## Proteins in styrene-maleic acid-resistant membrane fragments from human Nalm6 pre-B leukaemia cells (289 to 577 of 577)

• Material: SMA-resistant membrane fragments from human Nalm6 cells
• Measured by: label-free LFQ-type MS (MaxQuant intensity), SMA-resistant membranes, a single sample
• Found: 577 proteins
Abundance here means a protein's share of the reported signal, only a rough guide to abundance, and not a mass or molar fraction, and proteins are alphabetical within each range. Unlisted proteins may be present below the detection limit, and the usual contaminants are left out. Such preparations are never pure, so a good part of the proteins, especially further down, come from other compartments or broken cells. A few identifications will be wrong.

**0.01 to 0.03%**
Gene	Protein id	Description	Known location
ACSF3	Q4G176	Malonate--CoA ligase ACSF3, mitochondrial	mitochondrion
AHNAK	Q09666	Neuroblast differentiation-associated protein AHNAK	nucleus
ANP32A	P39687	Acidic leucine-rich nuclear phosphoprotein 32 family member A	nucleus and cytoplasm
AOC3	Q16853	Amine oxidase [copper-containing] 3	cell membrane
APCS	P02743	Serum amyloid P-component	secreted
APEX1	P27695	DNA repair nuclease/redox regulator APEX1	nucleus and nucleolus
ARF1	P84077	ADP-ribosylation factor 1	Golgi and synapse
ARPC4	P59998	Actin-related protein 2/3 complex subunit 4	cytoplasm and cytoskeleton
ATAD3A	Q9NVI7	ATPase family AAA domain-containing protein 3A	mitochondrion
ATP2A2	P16615	Sarcoplasmic/endoplasmic reticulum calcium ATPase 2	endoplasmic reticulum and sarcoplasmic reticulum membrane
ATP5ME	P56385	ATP synthase F(0) complex subunit e, mitochondrial	mitochondrion
ATP5PD	O75947	ATP synthase peripheral stalk subunit d, mitochondrial	mitochondrion
BCLAF1	Q9NYF8	Bcl-2-associated transcription factor 1	cytoplasm and nucleus
C1QBP	Q07021	Complement component 1 Q subcomponent-binding protein, mitochondrial	mitochondrion and nucleus
C3	P01024	Complement C3	secreted and cell surface
C4A/C4B	P0C0L4	Complement C4-A	secreted and synapse
CACYBP	Q9HB71	Calcyclin-binding protein	nucleus and cytoplasm
CAPN1	P07384	Calpain-1 catalytic subunit	cytoplasm and cell membrane
CBX5	P45973	Chromobox protein homolog 5	nucleus and chromosome
CD81	P60033	CD81 antigen	cell membrane and basolateral cell membrane
CDC37	Q16543	Hsp90 co-chaperone Cdc37	cytoplasm
CDV3	Q9UKY7	Protein CDV3 homolog	cytoplasm
CHCHD2/CHCHD2P9	Q9Y6H1	Coiled-coil-helix-coiled-coil-helix domain-containing protein 2	nucleus and mitochondrion
CKMT2	P17540	Creatine kinase S-type, mitochondrial	mitochondrion
COL1A2	P08123	Collagen alpha-2(I) chain	secreted and extracellular space
COL3A1	P02461	Collagen alpha-1(III) chain	secreted and extracellular space
CORO7-PAM16	A0A0A6YYL4	Coronin	
CPA4	Q9UI42	Carboxypeptidase A4	secreted
CPSF6	Q16630	Cleavage and polyadenylation specificity factor subunit 6	nucleus and nucleoplasm
CRNN	Q9UBG3	Cornulin	cytoplasm
CS	O75390	Citrate synthase, mitochondrial	mitochondrion
CSTB	P04080	Cystatin-B	cytoplasm and nucleus
CUX1	Q13948	Protein CASP	Golgi
CYP20A1	Q6UW02	Cytochrome P450 20A1	membrane
DARS1	P14868	Aspartate--tRNA ligase, cytoplasmic	cytoplasm and cytosol
DDX3X	O00571	ATP-dependent RNA helicase DDX3X	cell membrane and nucleus
DHX15	O43143	ATP-dependent RNA helicase DHX15	nucleus and nucleolus
DHX9	Q08211	ATP-dependent RNA helicase A	nucleus and nucleoplasm
DNAJC8	O75937	DnaJ homolog subfamily C member 8	nucleus
DPYSL2	Q16555	Dihydropyrimidinase-related protein 2	cytoplasm and cytosol
ECH1	Q13011	Delta(3,5)-Delta(2,4)-dienoyl-CoA isomerase, mitochondrial	mitochondrion and peroxisome
EIF3C/EIF3CL	Q99613	Eukaryotic translation initiation factor 3 subunit C	cytoplasm
EIF4H	Q15056	Eukaryotic translation initiation factor 4H	cytoplasm and perinuclear region
EPS8	Q12929	Epidermal growth factor receptor kinase substrate 8	cytoplasm and cell cortex
ERLIN1	O75477	Erlin-1	endoplasmic reticulum
ERP29	P30040	Endoplasmic reticulum resident protein 29	endoplasmic reticulum and melanosome
EWSR1	Q01844	RNA-binding protein EWS	nucleus and cytoplasm
FLOT2	Q14254	Flotillin-2	cell membrane and membrane
FN1	P02751	Fibronectin	secreted and extracellular space
GDI2	P50395	Rab GDP dissociation inhibitor beta	cytoplasm and membrane
GDPD3	Q7L5L3	Lysophospholipase D GDPD3	membrane and cytoplasm
GGH	Q92820	Gamma-glutamyl hydrolase	secreted and extracellular space
GYG1	P46976	Glycogenin-1	cytoplasm and nucleus
H1-3	P16402	Histone H1.3	nucleus and chromosome
HDGF	P51858	Hepatoma-derived growth factor	nucleus and cytoplasm
HIGD2A	Q9BW72	HIG1 domain family member 2A, mitochondrial	mitochondrion
HLA-A	P04439	HLA class I histocompatibility antigen, A alpha chain	cell membrane and endoplasmic reticulum
HM13	Q8TCT9	Signal peptide peptidase	endoplasmic reticulum and membrane
HMGA1	P17096	High mobility group protein HMG-I/HMG-Y	nucleus and chromosome
HMGN3	Q15651	High mobility group nucleosome-binding domain-containing protein 3	nucleus
HNRNPL	P14866	Heterogeneous nuclear ribonucleoprotein L	nucleus and nucleoplasm
HPRT1	P00492	Hypoxanthine-guanine phosphoribosyltransferase	cytoplasm
I1SRC5	I1SRC5	UBE2L3/KRAS fusion protein	
IDH2	P48735	Isocitrate dehydrogenase [NADP], mitochondrial	mitochondrion
IFITM1	P13164	Interferon-induced transmembrane protein 1	cell membrane and lysosome
ILF2	Q12905	Interleukin enhancer-binding factor 2	nucleus and nucleolus
KRT19	P08727	Keratin, type I cytoskeletal 19	
LAMP2	P13473	Lysosome-associated membrane glycoprotein 2	lysosome and endosome membrane
MCM3	P25205	DNA replication licensing factor MCM3	nucleus and chromosome
MYH7	P12883	Myosin-7	cytoplasm and myofibril
MYL6	P60660	Myosin light polypeptide 6	
MYOC	Q99972	Myocilin	secreted and Golgi
NASP	P49321	Nuclear autoantigenic sperm protein	cytoplasm and nucleus
NDUFA5	Q16718	NADH dehydrogenase [ubiquinone] 1 alpha subcomplex subunit 5	mitochondrion
NDUFB1	O75438	NADH dehydrogenase [ubiquinone] 1 beta subcomplex subunit 1	mitochondrion
NDUFB11	Q9NX14	NADH dehydrogenase [ubiquinone] 1 beta subcomplex subunit 11, mitochondrial	mitochondrion
NDUFS1	P28331	NADH-ubiquinone oxidoreductase 75 kDa subunit, mitochondrial	mitochondrion
NDUFS2	O75306	NADH dehydrogenase [ubiquinone] iron-sulfur protein 2, mitochondrial	mitochondrion
NDUFS4	O43181	NADH dehydrogenase [ubiquinone] iron-sulfur protein 4, mitochondrial	mitochondrion
NDUFS5	O43920	NADH dehydrogenase [ubiquinone] iron-sulfur protein 5	mitochondrion
NDUFS6	O75380	NADH dehydrogenase [ubiquinone] iron-sulfur protein 6, mitochondrial	mitochondrion
NDUFS8	O00217	NADH dehydrogenase [ubiquinone] iron-sulfur protein 8, mitochondrial	mitochondrion
NDUFV2	P19404	NADH dehydrogenase [ubiquinone] flavoprotein 2, mitochondrial	mitochondrion
NEB	P20929	Nebulin	cytoplasm and myofibril
NME1	P15531	Nucleoside diphosphate kinase A	cytoplasm and nucleus
ORM1	P02763	Alpha-1-acid glycoprotein 1	secreted
PABPN1	Q86U42	Polyadenylate-binding protein 2	nucleus and cytoplasm
PCBP2	Q15366	Poly(rC)-binding protein 2	nucleus and cytoplasm
PCNA	P12004	Proliferating cell nuclear antigen	nucleus
PDIA4	P13667	Protein disulfide-isomerase A4	endoplasmic reticulum and melanosome
PEBP1	P30086	Phosphatidylethanolamine-binding protein 1	cytoplasm
PGD	P52209	6-phosphogluconate dehydrogenase, decarboxylating	cytoplasm
PNN	Q9H307	Pinin	nucleus and cell junction
PNP	P00491	Purine nucleoside phosphorylase	cytoplasm
PRDX6	P30041	Peroxiredoxin-6	cytoplasm and lysosome
PRNP	P04156	Major prion protein	cell membrane and Golgi
PSAPL1	Q6NUJ1	Proactivator polypeptide-like 1	secreted
PSMA3	P25788	Proteasome subunit alpha type-3	cytoplasm and nucleus
PSMB2	P49721	Proteasome subunit beta type-2	cytoplasm and nucleus
Q5K634	Q5K634	SCCA2/SCCA1 fusion protein isoform 1	
RAC2	P15153	Ras-related C3 botulinum toxin substrate 2	cytoplasm
RAP1B/RAP1BL	P61224	Ras-related protein Rap-1b	cell membrane and cytoplasm
RAP2A	P10114	Ras-related protein Rap-2a	midbody and cell projection
RBM3	P98179	RNA-binding protein 3	nucleus and cytoplasm
RBM39	Q14498	RNA-binding protein 39	nucleus
RBMX	P38159	RNA-binding motif protein, X chromosome	nucleus
RCC2	Q9P258	Protein RCC2	nucleus and nucleolus
RGS19	P49795	Regulator of G-protein signaling 19	membrane
RPL17	P18621	Large ribosomal subunit protein uL22	cytoplasm
RPL18	Q07020	Large ribosomal subunit protein eL18	cytoplasm and cytosol
RPL29	P47914	Large ribosomal subunit protein eL29	cytoplasm
RPL3	P39023	Large ribosomal subunit protein uL3	nucleus and nucleolus
RPL8	P62917	Large ribosomal subunit protein uL2	cytoplasm
RPS17	P08708	Small ribosomal subunit protein eS17	cytoplasm and nucleus
RPS19	P39019	Small ribosomal subunit protein eS19	cytoplasm and nucleus
RPS20	P60866	Small ribosomal subunit protein uS10	cytoplasm
RPS25	P62851	Small ribosomal subunit protein eS25	cytoplasm
RPS27	P42677	Small ribosomal subunit protein eS27	cytoplasm and nucleus
RPS4X	P62701	Small ribosomal subunit protein eS4, X isoform	cytoplasm and nucleus
RPS5	P46782	Small ribosomal subunit protein uS7	cytoplasm and nucleus
RPS6	P62753	Small ribosomal subunit protein eS6	cytoplasm and nucleus
RPS8	P62241	Small ribosomal subunit protein eS8	cytoplasm and membrane
RRBP1	Q9P2E9	Ribosome-binding protein 1	endoplasmic reticulum
S100A11	P31949	Protein S100-A11	cytoplasm and nucleus
S100P	P25815	Protein S100-P	nucleus and cytoplasm
SAFB	Q15424	Scaffold attachment factor B1	nucleus
SAMM50	Q9Y512	Sorting and assembly machinery component 50 homolog	mitochondrion and cytoplasm
SDR9C7	Q8NEX9	Short-chain dehydrogenase/reductase family 9C member 7	cytoplasm
SELENOI	Q9C0D9	Ethanolaminephosphotransferase 1	endoplasmic reticulum
SERPINA12	Q8IW75	Serpin A12	secreted
SLC25A3	Q00325	Solute carrier family 25 member 3	mitochondrion
SOD2	P04179	Superoxide dismutase [Mn], mitochondrial	mitochondrion
SRRM1	Q8IYB3	Serine/arginine repetitive matrix protein 1	nucleus
SRRM2	Q9UQ35	Serine/arginine repetitive matrix protein 2	nucleus
SSR1	P43307	Translocon-associated protein subunit alpha	endoplasmic reticulum
SSR4	P51571	Translocon-associated protein subunit delta	endoplasmic reticulum
ST13/ST13P5	P50502	Hsc70-interacting protein	cytoplasm
STX7	O15400	Syntaxin-7	early endosome membrane
SUMO2	P61956	Small ubiquitin-related modifier 2	nucleus and pml body
SVIP	Q8NHG7	Small VCP/p97-interacting protein	membrane and smooth endoplasmic reticulum membrane
SYNE1	Q8NF91	Nesprin-1	nucleus and cytoplasm
SYPL1	Q16563	Synaptophysin-like protein 1	cytoplasmic vesicle membrane and melanosome
TALDO1	P37837	Transaldolase	nucleus and cytoplasm
TMEM109	Q9BVC6	Voltage-gated monoatomic cation channel TMEM109	nucleus and endoplasmic reticulum
TMSB10	P63313	Thymosin beta-10	cytoplasm and cytoskeleton
TOP1	P11387	DNA topoisomerase 1	nucleus and nucleolus
TRA2A	Q13595	Transformer-2 protein homolog alpha	nucleus
TUBA1A/TUBA3D/TUBA3C	Q71U36	Tubulin alpha-1A chain	cytoplasm and cytoskeleton
TUFM	P49411	Elongation factor Tu, mitochondrial	mitochondrion
UBAP2L	Q14157	Ubiquitin-associated protein 2-like	nucleus and chromosome
UBE2L3	P68036	Ubiquitin-conjugating enzyme E2 L3	nucleus and cytoplasm
UBE2N/UBE2NL	P61088	Ubiquitin-conjugating enzyme E2 N	nucleus and cytoplasm
UBTF	P17480	Nucleolar transcription factor 1	nucleus and nucleolus
UQCRC2	P22695	Cytochrome b-c1 complex subunit 2, mitochondrial	mitochondrion
YBX1	P67809	Y-box-binding protein 1	cytoplasm and nucleus
YWHAB	P31946	14-3-3 protein beta/alpha	cytoplasm and melanosome
YWHAG	P61981	14-3-3 protein gamma	cytoplasm and cytosol
YWHAQ	P27348	14-3-3 protein theta	cytoplasm
ZG16B	Q96DA0	Pancreatic adenocarcinoma up-regulated factor	secreted and cytoplasm

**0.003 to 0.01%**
Gene name	Protein id	Description	Known location
A0A5C2GFF3	A0A5C2GFF3	IG c1142_heavy_IGHV3-73_IGHD3-22_IGHJ4	
A0A5C2GQA3	A0A5C2GQA3	IG c1585_heavy_IGHV3-21_IGHD3-22_IGHJ5	
ABRACL	Q9P1F3	Costars family protein ABRACL	
ACP1	P24666	Low molecular weight phosphotyrosine protein phosphatase	cytoplasm
AGPAT5	Q9NUQ2	1-acyl-sn-glycerol-3-phosphate acyltransferase epsilon	endoplasmic reticulum and nucleus
AHSA1	O95433	Activator of 90 kDa heat shock protein ATPase homolog 1	cytoplasm and cytosol
AIMP1	Q12904	Aminoacyl tRNA synthase complex-interacting multifunctional protein 1	nucleus and cytoplasm
ALOXE3	Q9BYJ1	Hydroperoxide isomerase ALOXE3	cytoplasm
AMY1A/AMY1C/AMY1B/…	P0DUB6	Alpha-amylase 1A	secreted
ANKHD1	Q8IWZ3	Ankyrin repeat and KH domain-containing protein 1	cytoplasm
ANP32E	Q9BTT0	Acidic leucine-rich nuclear phosphoprotein 32 family member E	cytoplasm and nucleus
ARHGEF7	Q14155	Rho guanine nucleotide exchange factor 7	cell junction and focal adhesion
ATP5F1C	P36542	ATP synthase F(1) complex subunit gamma, mitochondrial	mitochondrion
B2M	P61769	Beta-2-microglobulin	secreted and cell surface
BANF1	O75531	Barrier-to-autointegration factor	nucleus and chromosome
CARHSP1	Q9Y2V2	Calcium-regulated heat-stable protein 1	cytoplasm and p-body
CAST	P20810	Calpastatin	
CCNY	Q8ND76	Cyclin-Y	cell membrane and nucleus
CCNYL1	Q8N7R7	Cyclin-Y-like protein 1	cell membrane
CHERP	Q8IWX8	Calcium homeostasis endoplasmic reticulum protein	cytoplasm and perinuclear region
CKAP4	Q07065	Cytoskeleton-associated protein 4	endoplasmic reticulum and cell membrane
COX7A2L	O14548	Cytochrome c oxidase subunit 7A2-like, mitochondrial	mitochondrion
CPNE3	O75131	Copine-3	nucleus and cytoplasm
CSRP1	P21291	Cysteine and glycine-rich protein 1	nucleus
CST4	P01036	Cystatin-S	secreted
CTSA	P10619	Lysosomal protective protein	lysosome
CTSB	P07858	Cathepsin B	lysosome and melanosome
CYC1	P08574	Cytochrome c1, heme protein, mitochondrial	mitochondrion
DAZAP1	Q96EP5	DAZ-associated protein 1	cytoplasm and nucleus
DNAJC11	Q9NVH1	DnaJ homolog subfamily C member 11	mitochondrion
DNAJC19	Q96DA6	Mitochondrial import inner membrane translocase subunit TIM14	mitochondrion
DYNLL1	P63167	Dynein light chain 1, cytoplasmic	cytoplasm and cytoskeleton
ECHS1	A0A384MDW7	Enoyl-CoA hydratase, mitochondrial	
EEF1E1	O43324	Eukaryotic translation elongation factor 1 epsilon-1	cytoplasm and cytosol
EIF2S3/EIF2S3B	P41091	Eukaryotic translation initiation factor 2 subunit 3	cytoplasm and cytosol
EIF3F	O00303	Eukaryotic translation initiation factor 3 subunit F	cytoplasm
EPB41L2	O43491	Band 4.1-like protein 2	cytoplasm and cytoskeleton
EPPK1	P58107	Epiplakin	cytoplasm and cytoskeleton
FAM162A	Q96A26	Protein FAM162A	mitochondrion
FIP1L1	Q6UN15	Pre-mRNA 3'-end-processing factor FIP1	nucleus
GLRX	P35754	Glutaredoxin-1	cytoplasm
GTF2F1	P35269	General transcription factor IIF subunit 1	nucleus
H2AC21	Q8IUE6	Histone H2A type 2-B	nucleus and chromosome
HDAC1	Q13547	Histone deacetylase 1	nucleus
HLA-DPA1	P20036	HLA class II histocompatibility antigen, DP alpha 1 chain	cell membrane and endoplasmic reticulum
HMGB3	O15347	High mobility group protein B3	nucleus and chromosome
HMGN2	P05204	Non-histone chromosomal protein HMG-17	nucleus and cytoplasm
HNRNPDL	O14979	Heterogeneous nuclear ribonucleoprotein D-like	nucleus and cytoplasm
HRAS	P01112	GTPase HRas	cell membrane and Golgi
IDH1	O75874	Isocitrate dehydrogenase [NADP] cytoplasmic	cytoplasm and cytosol
IL37	Q9NZH6	Interleukin-37	cytoplasm and cytosol
JPT2	Q9H910	Jupiter microtubule associated homolog 2	cytoplasm and nucleus
LAMTOR4	Q0VGL1	Ragulator complex protein LAMTOR4	lysosome
LAPTM5	Q13571	Lysosomal-associated transmembrane protein 5	lysosome
LMNB2	Q03252	Lamin-B2	nucleus
LUC7L3	O95232	Luc7-like protein 3	nucleus
LYPLA1	O75608	Acyl-protein thioesterase 1	cytoplasm and cell membrane
MACF1	Q9UPN3	Microtubule-actin cross-linking factor 1, isoforms 1/2/3/4/5	cytoplasm and cytoskeleton
MAPRE1	Q15691	Microtubule-associated protein RP/EB family member 1	cytoplasm and cytoskeleton
MCM5	P33992	DNA replication licensing factor MCM5	nucleus and chromosome
METAP2	P50579	Methionine aminopeptidase 2	cytoplasm
MFAP4	P55083	Microfibril-associated glycoprotein 4	secreted and extracellular space
MT-CO3	P00414	Cytochrome c oxidase subunit 3	mitochondrion
MT1H/MT1HL1	P80294	Metallothionein-1H	
MTPN	P58546	Myotrophin	cytoplasm and nucleus
MYH10	P35580	Myosin-10	cell projection and lamellipodium
MYH16	Q9H6N6	Putative uncharacterized protein MYH16	
MYO18A	Q92614	Unconventional myosin-XVIIIa	Golgi and cytoplasm
MYO1C	O00159	Unconventional myosin-Ic	cytoplasm and nucleus
NDUFA2	O43678	NADH dehydrogenase [ubiquinone] 1 alpha subcomplex subunit 2	mitochondrion
NDUFAB1	O14561	Acyl carrier protein, mitochondrial	mitochondrion
NDUFC2/NDUFC2-KCTD14	O95298	NADH dehydrogenase [ubiquinone] 1 subunit C2	mitochondrion
NUCKS1	Q9H1E3	Nuclear ubiquitous casein and cyclin-dependent kinase substrate 1	nucleus and chromosome
NXF1	Q9UBU9	Nuclear RNA export factor 1	nucleus and nucleoplasm
PAK2	Q13177	Serine/threonine-protein kinase PAK 2	cytoplasm and nucleus
PDAP1	Q13442	28 kDa heat- and acid-stable phosphoprotein	
PLD4	Q96BZ4	5'-3' exonuclease PLD4	endoplasmic reticulum and Golgi
PLSCR1	O15162	Phospholipid scramblase 1	cell membrane and nucleus
PPP3CA	Q08209	Protein phosphatase 3 catalytic subunit alpha	cytoplasm and cell membrane
PRMT1	Q99873	Protein arginine N-methyltransferase 1	nucleus and nucleoplasm
PSIP1	O75475	PC4 and SFRS1-interacting protein	nucleus
PSMA4	P25789	Proteasome subunit alpha type-4	cytoplasm and nucleus
PSMB5	P28074	Proteasome subunit beta type-5	cytoplasm and nucleus
PSMB6	P28072	Proteasome subunit beta type-6	cytoplasm and nucleus
PSMB7	Q99436	Proteasome subunit beta type-7	cytoplasm and nucleus
PSMB8	P28062	Proteasome subunit beta type-8	cytoplasm and nucleus
PSMB9	P28065	Proteasome subunit beta type-9	cytoplasm and nucleus
PSMD7	P51665	26S proteasome non-ATPase regulatory subunit 7	
Q96DP0	Q96DP0	cDNA FLJ31479 fis, clone NT2NE2001634, moderately similar to NADH-UBIQUINONE OXIDOREDUCTASE 9 KD SUBUNIT	
RAB5C	P51148	Ras-related protein Rab-5C	cell membrane and early endosome membrane
RANBP1	P43487	Ran-specific GTPase-activating protein	
RHOA	P61586	Transforming protein RhoA	cell membrane and cytoplasm
RPL19	P84098	Large ribosomal subunit protein eL19	cytoplasm
RPL22	P35268	Large ribosomal subunit protein eL22	cytoplasm
RPL22L1	Q6P5R6	Ribosomal protein eL22-like	
RPL30	P62888	Large ribosomal subunit protein eL30	cytoplasm
RPS15A	P62244	Small ribosomal subunit protein uS8	cytoplasm and nucleus
RPS26/RPS26P11	P62854	Small ribosomal subunit protein eS26	cytoplasm and cytosol
RUVBL2	Q9Y230	RuvB-like 2	nucleus and nucleoplasm
S100A10	P60903	Protein S100-A10	
SARNP	P82979	SAP domain-containing ribonucleoprotein	nucleus
SCARB2	Q14108	Lysosome membrane protein 2	lysosome
SCGB1D2	O95969	Secretoglobin family 1D member 2	secreted
SCP2	P22307	Sterol carrier protein 2	peroxisome and cytoplasm
SDHA	P31040	Succinate dehydrogenase [ubiquinone] flavoprotein subunit, mitochondrial	mitochondrion
SFXN1	Q9H9B4	Sideroflexin-1	mitochondrion
SLC25A4	P12235	ADP/ATP translocase 1	mitochondrion and membrane
SLC7A5	Q01650	Large neutral amino acids transporter small subunit 1	apical cell membrane and cell membrane
SLIRP	Q9GZT3	SRA stem-loop-interacting RNA-binding protein, mitochondrial	mitochondrion and nucleus
SMC4	Q9NTJ3	Structural maintenance of chromosomes protein 4	nucleus and cytoplasm
SNRPC	P09234	U1 small nuclear ribonucleoprotein C	nucleus
SNRPD2	P62316	Small nuclear ribonucleoprotein Sm D2	cytoplasm and cytosol
SNRPD3	P62318	Small nuclear ribonucleoprotein Sm D3	cytoplasm and cytosol
SNW1	Q13573	SNW domain-containing protein 1	nucleus
SORBS3	O60504	Vinexin	cell junction and cytoplasm
SRSF11	Q05519	Serine/arginine-rich splicing factor 11	nucleus
SSBP1	Q04837	Single-stranded DNA-binding protein, mitochondrial	mitochondrion
TARS1	P26639	Threonine--tRNA ligase 1, cytoplasmic	cytoplasm
TIMM13	Q9Y5L4	Mitochondrial import inner membrane translocase subunit Tim13	mitochondrion
TMX1	Q9H3N1	Thioredoxin-related transmembrane protein 1	endoplasmic reticulum and mitochondrion
TUBA4A	P68366	Tubulin alpha-4A chain	cytoplasm and cytoskeleton
TXNDC17	Q9BRA2	Thioredoxin domain-containing protein 17	cytoplasm
UBE2V1	Q13404	Ubiquitin-conjugating enzyme E2 variant 1	nucleus
UQCRB	P14927	Cytochrome b-c1 complex subunit 7	mitochondrion
UQCRFS1/UQCRFS1P1	P47985	Cytochrome b-c1 complex subunit Rieske, mitochondrial	mitochondrion
WDR1	O75083	WD repeat-containing protein 1	cytoplasm and cytoskeleton

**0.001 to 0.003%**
Gene	Accession	Protein name	Known location
PSMB10	P40306	Proteasome subunit beta type-10	cytoplasm and nucleus
PSMG1	O95456	Proteasome assembly chaperone 1	cytoplasm and endoplasmic reticulum
TAF15	Q92804	TATA-binding protein-associated factor 2N	nucleus and cytoplasm
USP5	P45974	Ubiquitin carboxyl-terminal hydrolase 5	cytoplasm and stress granule